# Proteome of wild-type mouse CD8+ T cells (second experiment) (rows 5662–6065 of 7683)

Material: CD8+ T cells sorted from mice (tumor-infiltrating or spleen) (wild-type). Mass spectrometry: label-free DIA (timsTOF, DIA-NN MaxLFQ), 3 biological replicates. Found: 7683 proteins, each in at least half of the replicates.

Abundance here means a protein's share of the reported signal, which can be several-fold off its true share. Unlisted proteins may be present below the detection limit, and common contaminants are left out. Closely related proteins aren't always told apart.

Gene,Protein name,Abundance (ppm),Detected in
Zc3h7a,Zinc finger CCCH type containing 7 A,19,3/3
Map6,Microtubule-associated protein 6,19,3/3
Slc36a1,Proton-coupled amino acid transporter 1,19,3/3
Ireb2,Iron-responsive element-binding protein 2,19,3/3
Ctu1,Cytoplasmic tRNA 2-thiolation protein 1,19,3/3
Polr1e,DNA-directed RNA polymerase I subunit RPA49,19,3/3
Ank3,Ankyrin-3,19,3/3
Bub1b,Mitotic checkpoint serine/threonine-protein kinase BUB1 beta,19,3/3
Dennd2d,DENN domain-containing protein 2D,19,3/3
Ino80,Chromatin-remodeling ATPase INO80,19,3/3
Ccnd1,G1/S-specific cyclin-D1,19,3/3
Sgk3,Serine/threonine-protein kinase Sgk3,19,3/3
Lpin1,Phosphatidate phosphatase LPIN1,19,3/3
Q922M7,Ashwin,19,3/3
Nanp,N-acylneuraminate-9-phosphatase,19,3/3
Dda1,DET1- and DDB1-associated protein 1,19,3/3
Anapc7,Anaphase-promoting complex subunit 7,19,3/3
Echdc3,"Enoyl-CoA hydratase domain-containing protein 3, mitochondrial",19,3/3
Trafd1,TRAF-type zinc finger domain-containing protein 1,19,3/3
Chst14,Carbohydrate sulfotransferase 14,19,3/3
Rttn,Rotatin,19,3/3
Tspan9,Tetraspanin-9,19,3/3
Cgas,Cyclic GMP-AMP synthase,19,3/3
Eif1ad,Probable RNA-binding protein EIF1AD,19,3/3
Pnpla7,Patatin-like phospholipase domain-containing protein 7,19,3/3
Card19,Caspase recruitment domain-containing protein 19,19,3/3
Slc4a7,Sodium bicarbonate cotransporter 3,19,3/3
Tnrc6b,Trinucleotide repeat-containing gene 6B protein,19,3/3
Smpd1,Sphingomyelin phosphodiesterase,19,3/3
Igsf3,Immunoglobulin superfamily member 3,19,3/3
Arhgap28,Rho GTPase-activating protein 28,19,3/3
Med6,Mediator of RNA polymerase II transcription subunit 6,19,3/3
Tcf25,Ribosome quality control complex subunit TCF25,19,3/3
Ttf2,Transcription termination factor 2,19,3/3
Aasdhppt,L-aminoadipate-semialdehyde dehydrogenase-phosphopantetheinyl transferase,19,3/3
Pcbp4,Poly(rC)-binding protein 4,19,3/3
H2bc21/H2bc26/H2bu2,Histone H2B type 2-E,19,2/3
Ero1b,ERO1-like protein beta,19,3/3
Vps72,Vacuolar protein sorting-associated protein 72 homolog,19,3/3
Ctso,Cathepsin O,19,3/3
Msantd2,Myb/SANT-like DNA-binding domain-containing protein 2,19,3/3
Mtrf1l,"Peptide chain release factor 1-like, mitochondrial",19,3/3
Disc1,Disrupted in schizophrenia 1 homolog,19,3/3
Capn7,Calpain-7,19,3/3
Zftraf1,Zinc finger TRAF-type-containing protein 1,19,3/3
Rlim,E3 ubiquitin-protein ligase RLIM,19,3/3
Rcor3,REST corepressor 3,19,3/3
Snta1,Alpha-1-syntrophin,19,3/3
Hsd17b7,3-keto-steroid reductase/17-beta-hydroxysteroid dehydrogenase 7,19,3/3
Rchy1,RING finger and CHY zinc finger domain-containing protein 1,19,3/3
Fgd4,"FYVE, RhoGEF and PH domain-containing protein 4",19,3/3
Phkb,Phosphorylase b kinase regulatory subunit beta,19,3/3
Madd,MAP kinase-activating death domain protein,19,3/3
Tifab,TRAF-interacting protein with FHA domain-containing protein B,19,3/3
Gigyf1,GRB10-interacting GYF protein 1,19,3/3
Timm21,Mitochondrial import inner membrane translocase subunit Tim21,19,3/3
Klhl26,Kelch-like protein 26,19,3/3
Taf5l,TAF5-like RNA polymerase II p300/CBP-associated factor-associated factor 65 kDa subunit 5L,19,3/3
Phaf1,Phagosome assembly factor 1,19,3/3
Lpcat4,Lysophospholipid acyltransferase LPCAT4,19,3/3
Arl11,ADP-ribosylation factor-like protein 11,19,3/3
Pde3b,"cGMP-inhibited 3',5'-cyclic phosphodiesterase 3B",19,3/3
Ppp1r2,Protein phosphatase inhibitor 2,19,3/3
Uvrag,UV radiation resistance-associated protein,19,3/3
Ttc14,Tetratricopeptide repeat protein 14,19,3/3
Frmd6,FERM domain-containing protein 6,19,3/3
St3gal4,"CMP-N-acetylneuraminate-beta-galactosamide-alpha-2,3-sialyltransferase 4",19,3/3
Wars2,"Tryptophan--tRNA ligase, mitochondrial",19,3/3
Map4k2,Mitogen-activated protein kinase kinase kinase kinase 2,19,3/3
Tbx21,T-box transcription factor TBX21,19,3/3
Gdap2,Ganglioside-induced differentiation-associated protein 2,19,3/3
Nedd8,Ubiquitin-like protein NEDD8,19,3/3
Actr8,Actin-related protein 8,19,3/3
Rnf220,E3 ubiquitin-protein ligase Rnf220,19,3/3
Tada3,Transcriptional adapter 3,19,3/3
Rap2a,Ras-related protein Rap-2a,19,3/3
Snx24,Sorting nexin-24,19,2/3
Rb1,Retinoblastoma-associated protein,19,3/3
Slc2a6,"Solute carrier family 2, facilitated glucose transporter member 6",19,3/3
Col4a6,"Collagen, type IV, alpha 6",19,3/3
Smarcd3,SWI/SNF-related matrix-associated actin-dependent regulator of chromatin subfamily D member 3,19,3/3
Dusp12,Dual specificity protein phosphatase 12,19,3/3
Nom1,Nucleolar MIF4G domain-containing protein 1,19,3/3
Zfp36,mRNA decay activator protein ZFP36,19,3/3
Khnyn,Protein KHNYN,19,3/3
Tyk2,Non-receptor tyrosine-protein kinase TYK2,19,3/3
Fcsk,L-fucose kinase,19,3/3
Stap1,Signal-transducing adaptor protein 1,19,3/3
Mthfsd,Methenyltetrahydrofolate synthase domain-containing protein,19,3/3
Abcg2,Broad substrate specificity ATP-binding cassette transporter ABCG2,19,3/3
Ferry3,FERRY endosomal RAB5 effector complex subunit 3,19,3/3
Sh3bgrl2,SH3 domain-binding glutamic acid-rich-like protein 2,19,3/3
Ube2b,Ubiquitin-conjugating enzyme E2 B,19,3/3
Elp6,Elongator complex protein 6,19,3/3
Ppp1r12b,Protein phosphatase 1 regulatory subunit 12B,19,3/3
Gbp5,Guanylate-binding protein 5,19,3/3
Nol12,Nucleolar protein 12,19,3/3
Lmo4,LIM domain transcription factor LMO4,19,3/3
Eef1akmt1,EEF1A lysine methyltransferase 1,19,3/3
Orc1,Origin recognition complex subunit 1,19,3/3
Csf1r,Macrophage colony-stimulating factor 1 receptor,19,3/3
Mapk8,Mitogen-activated protein kinase 8,19,3/3
Abcd4,Lysosomal cobalamin transporter ABCD4,19,3/3
Wdr24,GATOR2 complex protein WDR24,19,3/3
Alg11,"GDP-Man:Man(3)GlcNAc(2)-PP-Dol alpha-1,2-mannosyltransferase",19,3/3
Morc2a,ATPase MORC2A,19,3/3
Entpd4,Ectonucleoside triphosphate diphosphohydrolase 4,18,3/3
Ankrd28,Serine/threonine-protein phosphatase 6 regulatory ankyrin repeat subunit A,18,3/3
Lrig1,Leucine-rich repeats and immunoglobulin-like domains protein 1,18,3/3
Tm6sf1,Transmembrane 6 superfamily member 1,18,3/3
Unc119b,Protein unc-119 homolog B,18,3/3
Apc,Adenomatous polyposis coli protein,18,3/3
Q9CWU4,UPF0690 protein C1orf52 homolog,18,3/3
Mrps18c,Small ribosomal subunit protein bS18m,18,3/3
Gab2,GRB2-associated-binding protein 2,18,3/3
Calcrl,Calcitonin gene-related peptide type 1 receptor,18,3/3
Mtres1,Mitochondrial transcription rescue factor 1,18,3/3
Mipep,Mitochondrial intermediate peptidase,18,3/3
Smcr8,Guanine nucleotide exchange protein SMCR8,18,3/3
Plekha1,Pleckstrin homology domain-containing family A member 1,18,3/3
Slc6a6,Sodium- and chloride-dependent taurine transporter,18,3/3
Glyctk,Glycerate kinase,18,3/3
B3gat3,Galactosylgalactosylxylosylprotein 3-beta-glucuronosyltransferase 3,18,3/3
Ganc,Neutral alpha-glucosidase C,18,3/3
Dmac1,Distal membrane-arm assembly complex protein 1,18,3/3
Abhd15,Protein ABHD15,18,3/3
Arb2a,Cotranscriptional regulator ARB2A,18,3/3
Ap3m2,AP-3 complex subunit mu-2,18,3/3
Pgpep1,Pyroglutamyl-peptidase 1,18,3/3
Irf8,Interferon regulatory factor 8,18,3/3
Cars2,"Probable cysteine--tRNA ligase, mitochondrial",18,3/3
Ccnl1,Cyclin-L1,18,3/3
Dph2,2-(3-amino-3-carboxypropyl)histidine synthase subunit 2,18,3/3
Glcci1,Glucocorticoid-induced transcript 1 protein,18,3/3
Mindy1,Ubiquitin carboxyl-terminal hydrolase MINDY-1,18,3/3
Zfyve26,Zinc finger FYVE domain-containing protein 26,18,3/3
Abt1,Activator of basal transcription 1,18,3/3
Calcoco1,Calcium-binding and coiled-coil domain-containing protein 1,18,3/3
Bach1,Transcription regulator protein BACH1,18,3/3
Col3a1,Collagen alpha-1(III) chain,18,3/3
Gtpbp3,"5-taurinomethyluridine-[tRNA] synthase subunit GTPB3, mitochondrial",18,3/3
Prmt6,Protein arginine N-methyltransferase 6,18,3/3
Cobll1,Cordon-bleu protein-like 1,18,3/3
Wwox,WW domain-containing oxidoreductase,18,3/3
Arsk,Arylsulfatase K,18,3/3
Prkd3,Serine/threonine-protein kinase D3,18,3/3
Ncs1,Neuronal calcium sensor 1,18,3/3
Efemp2,EGF-containing fibulin-like extracellular matrix protein 2,18,3/3
Cd8a,T-cell surface glycoprotein CD8 alpha chain,18,3/3
Smad1,Mothers against decapentaplegic homolog 1,18,3/3
Arl6ip4,ADP-ribosylation factor-like protein 6-interacting protein 4,18,3/3
Sirt1,NAD-dependent protein deacetylase sirtuin-1,18,3/3
Rad18,E3 ubiquitin-protein ligase RAD18,18,3/3
Pla2g7,Platelet-activating factor acetylhydrolase,18,3/3
Nek1,Serine/threonine-protein kinase Nek1,18,3/3
Gng12,Guanine nucleotide-binding protein G(I)/G(S)/G(O) subunit gamma-12,18,3/3
Atg9a,Autophagy-related protein 9A,18,3/3
Prkx,cAMP-dependent protein kinase catalytic subunit PRKX,18,3/3
Sp2,Transcription factor Sp2,18,3/3
Kdm4a,Lysine-specific demethylase 4A,18,3/3
Znf800,Zinc finger protein 800,18,3/3
Tmem115,Transmembrane protein 115,18,3/3
Cd40,Tumor necrosis factor receptor superfamily member 5,18,3/3
E2f4,Transcription factor E2F4,18,3/3
Uri1,Unconventional prefoldin RPB5 interactor,18,3/3
Atg2b,Autophagy-related protein 2 homolog B,18,3/3
Rxrb,Retinoic acid receptor RXR-beta,18,3/3
Asb3,Ankyrin repeat and SOCS box protein 3,18,3/3
Gpam,"Glycerol-3-phosphate acyltransferase 1, mitochondrial",18,3/3
Dffb,DNA fragmentation factor subunit beta,18,3/3
Palm,Paralemmin-1,18,3/3
Smurf2,E3 ubiquitin-protein ligase SMURF2,18,3/3
Mras,Ras-related protein M-Ras,18,3/3
Abca3,Phospholipid-transporting ATPase ABCA3,18,3/3
Mier1,Mesoderm induction early response protein 1,18,3/3
Tanc1,Protein TANC1,18,3/3
Dclk1,Serine/threonine-protein kinase DCLK1,18,3/3
Phlda3,Pleckstrin homology-like domain family A member 3,18,3/3
St6galnac4,"Alpha-N-acetyl-neuraminyl-2,3-beta-galactosyl-1,3-N-acetyl-galactosaminide alpha-2,6-sialyltransferase",18,3/3
Nmnat3,Nicotinamide/nicotinic acid mononucleotide adenylyltransferase 3,18,3/3
Foxk2,Forkhead box protein K2,18,3/3
Samsn1,SAM domain-containing protein SAMSN-1,18,3/3
Fxyd5,FXYD domain-containing ion transport regulator 5,18,3/3
Asah2,Neutral ceramidase,18,3/3
Bloc1s5,Biogenesis of lysosome-related organelles complex 1 subunit 5,18,3/3
Phf10,PHD finger protein 10,18,3/3
Adap2,Arf-GAP with dual PH domain-containing protein 2,18,3/3
Aspa,Aspartoacylase,18,3/3
Wdr89,WD repeat-containing protein 89,18,3/3
Ndufaf1,"Complex I intermediate-associated protein 30, mitochondrial",18,3/3
Cmip,C-Maf-inducing protein,18,3/3
Zdhhc6,Palmitoyltransferase ZDHHC6,18,3/3
Ift27,Intraflagellar transport protein 27 homolog,18,3/3
Mrpl35,Large ribosomal subunit protein bL35m,18,3/3
Zfp871,Zinc finger protein 871,18,3/3
Slc26a11,Sodium-independent sulfate anion transporter,18,3/3
Eri3,ERI1 exoribonuclease 3,18,3/3
Znhit6,Box C/D snoRNA protein 1,18,3/3
Il18,Interleukin-18,18,3/3
Acvr1,Activin receptor type-1,18,3/3
Llph,Protein LLP homolog,18,2/3
Kbtbd4,Kelch repeat and BTB domain-containing protein 4,18,3/3
Taf4,TATA-box binding protein associated factor 4,18,3/3
Baz2b,Bromodomain adjacent to zinc finger domain protein 2B,18,3/3
Pld2,Phospholipase D2,18,3/3
Rtn4ip1,"NAD(P)H oxidoreductase RTN4IP1, mitochondrial",18,3/3
Poc1b,POC1 centriolar protein homolog B,18,3/3
Cep43,Centrosomal protein 43,18,3/3
Ets1,Protein C-ets-1,18,3/3
Brd1,Bromodomain-containing protein 1,18,3/3
Hvcn1,Voltage-gated hydrogen channel 1,18,3/3
Gcc1,GRIP and coiled-coil domain-containing protein 1,18,3/3
Steap1,STEAP1 protein,18,3/3
Dsn1,Kinetochore-associated protein DSN1 homolog,18,3/3
Fastkd5,"FAST kinase domain-containing protein 5, mitochondrial",18,3/3
Tdp2,Tyrosyl-DNA phosphodiesterase 2,18,3/3
Slc38a10,Solute carrier family 38 member 10,18,3/3
Rab29,Ras-related protein Rab-7L1,18,3/3
Tdrkh,Tudor and KH domain-containing protein,18,3/3
Slc25a32,Solute carrier family 25 member 32,18,3/3
Urgcp,Up-regulator of cell proliferation,18,3/3
Ttc4,Tetratricopeptide repeat protein 4,18,3/3
Hirip3,HIRA-interacting protein 3,18,3/3
Nkapl/Nkap,NKAP-like protein,18,3/3
Tle4,Transducin-like enhancer protein 4,18,3/3
Cd1d1,Antigen-presenting glycoprotein CD1d1,18,3/3
Plekhm1,Pleckstrin homology domain-containing family M member 1,18,3/3
Ldlrap1,Low density lipoprotein receptor adapter protein 1,18,3/3
Lmbrd1,Lysosomal cobalamin transport escort protein LMBD1,18,3/3
Rab3b,Ras-related protein Rab-3B,18,3/3
Znf687,Zinc finger protein 687,18,3/3
Tns1,Tensin-1,18,3/3
Traf3ip3,TRAF3-interacting JNK-activating modulator,18,3/3
Tut4,Terminal uridylyltransferase 4,18,3/3
Zcchc24,Zinc finger CCHC domain-containing protein 24,17,3/3
Q3U6N9,UPF0488 protein C8orf33 homolog,17,3/3
Tor1aip2,Torsin-1A-interacting protein 2,17,3/3
Tmem175,Endosomal/lysosomal proton channel TMEM175,17,3/3
Cd8b,T-cell surface glycoprotein CD8 beta chain,17,3/3
Ogdhl,"2-oxoglutarate dehydrogenase-like, mitochondrial",17,3/3
Rap1gap2,Rap1 GTPase-activating protein 2,17,3/3
Usp38,Ubiquitin carboxyl-terminal hydrolase 38,17,3/3
Trbc2,"T cell receptor beta, constant 2",17,3/3
Med25,Mediator of RNA polymerase II transcription subunit 25,17,3/3
Supt7l,STAGA complex 65 subunit gamma,17,3/3
Cdc42bpa,Serine/threonine-protein kinase MRCK alpha,17,3/3
Mms22l,Protein MMS22-like,17,3/3
Mllt6,"Myeloid/lymphoid or mixed-lineage leukemia; translocated to, 6",17,3/3
Arhgap26,Rho GTPase-activating protein 26,17,3/3
Mknk1,MAP kinase-interacting serine/threonine-protein kinase 1,17,3/3
Rbpms2,RNA-binding protein with multiple splicing 2,17,2/3
Naa20,N-alpha-acetyltransferase 20,17,3/3
Sox9,Transcription factor SOX-9,17,3/3
Nprl3,GATOR1 complex protein NPRL3,17,3/3
Akt3,RAC-gamma serine/threonine-protein kinase,17,3/3
Commd9,COMM domain-containing protein 9,17,3/3
Usp40,Ubiquitin carboxyl-terminal hydrolase 40,17,3/3
Kat5,Histone acetyltransferase KAT5,17,3/3
Nsmce2,E3 SUMO-protein ligase NSE2,17,3/3
Tnrc6c,Trinucleotide repeat-containing gene 6C protein,17,3/3
Ralgapb,Ral GTPase-activating protein subunit beta,17,3/3
Ints14,Integrator complex subunit 14,17,3/3
Setdb1,Histone-lysine N-methyltransferase SETDB1,17,3/3
Gba2,Non-lysosomal glucosylceramidase,17,3/3
Smyd3,Histone-lysine N-methyltransferase SMYD3,17,3/3
Fggy,FGGY carbohydrate kinase domain-containing protein,17,3/3
Ajuba,LIM domain-containing protein ajuba,17,3/3
Mettl21A,Protein N-lysine methyltransferase METTL21A,17,3/3
Egr1,Early growth response protein 1,17,3/3
Znhit3,Zinc finger HIT domain-containing protein 3,17,3/3
Enpp4,Bis(5'-adenosyl)-triphosphatase enpp4,17,3/3
Resf1,Retroelement silencing factor 1,17,3/3
Accs,1-aminocyclopropane-1-carboxylate synthase-like protein 1,17,3/3
Itfg2,KICSTOR complex protein ITFG2,17,3/3
Ap5z1,AP-5 complex subunit zeta-1,17,3/3
Wdr35,WD repeat-containing protein 35,17,3/3
Pcmtd1,Protein-L-isoaspartate O-methyltransferase domain-containing protein 1,17,3/3
Ap4b1,AP-4 complex subunit beta-1,17,3/3
Ring1,E3 ubiquitin-protein ligase RING1,17,3/3
Ss18,Protein SSXT,17,3/3
Isca1,"Iron-sulfur cluster assembly 1 homolog, mitochondrial",17,3/3
Nhsl2,NHS-like protein 2,17,3/3
Scnm1,Sodium channel modifier 1,17,3/3
Sft2d2,Vesicle transport protein SFT2B,17,3/3
Ankmy2,Ankyrin repeat and MYND domain-containing protein 2,17,3/3
Brat1,Integrator complex assembly factor BRAT1,17,3/3
Wipi2,WD repeat domain phosphoinositide-interacting protein 2,17,3/3
Rfx1,MHC class II regulatory factor RFX1,17,3/3
Tmem245,Transmembrane protein 245,17,3/3
Pnpla8,Calcium-independent phospholipase A2-gamma,17,3/3
Ttc17,Tetratricopeptide repeat protein 17,17,3/3
Pptc7,Protein phosphatase PTC7 homolog,17,3/3
Ccdc97,Coiled-coil domain-containing protein 97,17,3/3
Amot,Angiomotin,17,3/3
Slu7,Pre-mRNA-splicing factor SLU7,17,3/3
Fahd2a,"Oxaloacetate tautomerase Fahd2a, mitochondrial",17,3/3
Prorsd1,Prolyl-tRNA synthetase associated domain-containing protein 1,17,3/3
Kdm1b,Lysine-specific histone demethylase 1B,17,3/3
Cnot6l,CCR4-NOT transcription complex subunit 6-like,17,3/3
Susd3,Sushi domain-containing protein 3,17,3/3
Hus1,Checkpoint protein HUS1,17,3/3
Igkv4-57,Immunoglobulin kappa variable 4-57,17,3/3
Arhgef5,Rho guanine nucleotide exchange factor 5,17,3/3
Man1c1,"alpha-1,2-Mannosidase",17,3/3
Gprin3,G protein-regulated inducer of neurite outgrowth 3,17,3/3
Pfkfb4,"6-phosphofructo-2-kinase/fructose-2,6-bisphosphatase 4",17,3/3
Anks1a,Ankyrin repeat and SAM domain-containing protein 1A,17,3/3
Znf865,Zinc finger protein 865,17,3/3
Pld1,Phospholipase D1,17,3/3
Znf703,Zinc finger protein 703,17,3/3
Armcx3,Armadillo repeat-containing X-linked protein 3,17,3/3
Nsun6,tRNA (cytosine(72)-C(5))-methyltransferase NSUN6,17,3/3
Arhgef10,Rho guanine nucleotide exchange factor 10,17,3/3
Reep3,Receptor expression-enhancing protein 3,17,3/3
Serpind1,Heparin cofactor 2,17,3/3
Tinf2,TERF1-interacting nuclear factor 2,17,3/3
Setd6,N-lysine methyltransferase SETD6,17,3/3
Ogfod1,Prolyl 3-hydroxylase OGFOD1,17,3/3
Kdm5b,Lysine-specific demethylase 5B,17,3/3
Orc4,Origin recognition complex subunit 4,17,3/3
R3hcc1,R3H and coiled-coil domain-containing protein 1,17,3/3
Aven,Cell death regulator Aven,17,3/3
Ing3,Inhibitor of growth protein 3,17,3/3
Pdxp,Chronophin,17,3/3
Fez2,Fasciculation and elongation protein zeta-2,17,3/3
Ahr,Aryl hydrocarbon receptor,17,3/3
Sfxn5,Sideroflexin-5,17,3/3
Rcor2,REST corepressor 2,17,2/3
Mcur1,Mitochondrial calcium uniporter regulator 1,17,3/3
Spata13,Spermatogenesis-associated protein 13,17,3/3
Tbrg1,Transforming growth factor beta regulator 1,17,3/3
Scara5,Scavenger receptor class A member 5,17,3/3
Tango2,Transport and Golgi organization 2 homolog,17,3/3
Tent2,Poly(A) RNA polymerase GLD2,17,3/3
Crtc3,CREB-regulated transcription coactivator 3,17,3/3
Yipf6,Protein YIPF6,17,3/3
Ammecr1l,AMMECR1-like protein,17,3/3
Zwint,Outer kinetochore KNL1 complex subunit ZWINT,17,2/3
Rrad,GTP-binding protein RAD,17,3/3
Arhgap5,Rho GTPase-activating protein 5,17,3/3
Ap5m1,AP-5 complex subunit mu-1,17,3/3
Smpdl3b,Acid sphingomyelinase-like phosphodiesterase 3b,17,3/3
Serinc3,Serine incorporator 3,17,3/3
Msh3,DNA mismatch repair protein Msh3,17,3/3
Rnf123,E3 ubiquitin-protein ligase RNF123,17,3/3
Ostm1,Osteopetrosis-associated transmembrane protein 1,17,3/3
Tfcp2,Alpha-globin transcription factor CP2,17,3/3
Zmynd11,Zinc finger MYND domain-containing protein 11,17,3/3
Senp1,Sentrin-specific protease 1,17,3/3
Rgl2,Ral guanine nucleotide dissociation stimulator-like 2,17,3/3
Kansl1,KAT8 regulatory NSL complex subunit 1,17,3/3
Ppm1l,Protein phosphatase 1L,17,3/3
Znf668,Zinc finger protein 668,17,3/3
Sgcb,Beta-sarcoglycan,17,3/3
Kat6a,Histone acetyltransferase KAT6A,17,3/3
Acp5,Tartrate-resistant acid phosphatase type 5,17,3/3
Phldb2,Pleckstrin homology-like domain family B member 2,17,3/3
Gcfc2,Intron Large complex component GCFC2,17,3/3
Slc30a5,Proton-coupled zinc antiporter SLC30A5,17,3/3
Ppcs,Phosphopantothenate--cysteine ligase,17,3/3
Ubn2,Ubinuclein-2,16,3/3
Mthfd2l,"Bifunctional methylenetetrahydrofolate dehydrogenase/cyclohydrolase 2, mitochondrial",16,3/3
Kalrn,Kalirin,16,2/3
Mark3,MAP/microtubule affinity-regulating kinase 3,16,3/3
Dnajc16,DnaJ homolog subfamily C member 16,16,3/3
R3hdm1,R3H domain containing 1,16,3/3
Polr3d,DNA-directed RNA polymerase III subunit RPC4,16,3/3
Akap1,"A-kinase anchor protein 1, mitochondrial",16,3/3
Inpp4b,"Type II inositol 3,4-bisphosphate 4-phosphatase",16,3/3
Tbc1d24,TBC1 domain family member 24,16,3/3
Xiap,E3 ubiquitin-protein ligase XIAP,16,3/3
Adgrl2,Adhesion G protein-coupled receptor L2,16,3/3
Incenp,Inner centromere protein,16,3/3
Cacul1,CDK2-associated and cullin domain-containing protein 1,16,3/3
Gatb,"Glutamyl-tRNA(Gln) amidotransferase subunit B, mitochondrial",16,3/3
Rpusd3,Mitochondrial mRNA pseudouridine synthase Rpusd3,16,3/3
Xirp2,Xin actin-binding repeat-containing protein 2,16,3/3
Pcdhga10,Protocadherin gamma A10,16,3/3
Chd9,Chromodomain-helicase-DNA-binding protein 9,16,3/3
Ogg1,N-glycosylase/DNA lyase,16,3/3
Dph7,Diphthine methyltransferase,16,3/3
Mettl26,Methyltransferase-like 26,16,3/3
Suv39h1,Histone-lysine N-methyltransferase SUV39H1,16,3/3
Washc3,WASH complex subunit 3,16,3/3
Tpgs1,Tubulin polyglutamylase complex subunit 1,16,3/3
Metap1d,"Methionine aminopeptidase 1D, mitochondrial",16,3/3
Coq8b,"Atypical kinase COQ8B, mitochondrial",16,3/3
Smc1b,Structural maintenance of chromosomes protein 1B,16,3/3
Hps5,BLOC-2 complex member HPS5,16,3/3
Pir,Pirin,16,3/3
Btbd2,BTB domain containing 2,16,3/3
Rab27b,Ras-related protein Rab-27B,16,3/3
Usb1,U6 snRNA phosphodiesterase 1,16,3/3
Kif21b,Kinesin-like protein KIF21B,16,3/3
Lrrc8d,Volume-regulated anion channel subunit LRRC8D,16,3/3
Slc8a1,Sodium/calcium exchanger 1,16,3/3
Col6a4,Collagen alpha-4(VI) chain,16,3/3
Fbxl8,F-box/LRR-repeat protein 8,16,3/3
Cers6,Ceramide synthase 6,16,3/3
Ccdc88c,Protein Daple,16,3/3
Aatk,Serine/threonine-protein kinase LMTK1,16,3/3
P2ry13,P2Y purinoceptor 13,16,3/3
Crtc1,CREB-regulated transcription coactivator 1,16,3/3
Kti12,Protein KTI12 homolog,16,3/3